== Competition of cystobactamid photo-affinity labelling in Escherichia coli M6 ==

Cells of the E. coli strain M6 were pre-treated with an excess of the cystobactamid CN-861-2 (25 µM) or with solvent before labelling with the photo-reactive cystobactamid probe Cysto-33. Proteins whose probe labelling drops when the unlabelled compound is present are likely to bind the drug at the same site, since the competitor occupies it first.

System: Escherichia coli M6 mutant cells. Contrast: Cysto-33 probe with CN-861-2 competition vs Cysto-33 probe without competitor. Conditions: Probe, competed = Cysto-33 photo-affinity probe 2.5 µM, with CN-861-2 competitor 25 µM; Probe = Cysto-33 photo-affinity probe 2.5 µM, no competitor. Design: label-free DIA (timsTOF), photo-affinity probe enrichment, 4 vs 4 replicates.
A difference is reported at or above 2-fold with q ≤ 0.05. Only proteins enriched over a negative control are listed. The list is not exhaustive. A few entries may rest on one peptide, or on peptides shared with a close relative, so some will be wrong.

Of 1411 proteins tested, none was higher and 3 lower in “Probe, competed” than in “Probe”.

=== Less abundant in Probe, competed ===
- acrB — 4.3×, 4/4 agree
- sppA — 2.2×, 4/4 agree
- gyrB — 2×, 4/4 agree

DNA gyrase subunit B, the known target class of cystobactamids, loses labelling under competition, as do the efflux pump component AcrB and the inner-membrane protease SppA.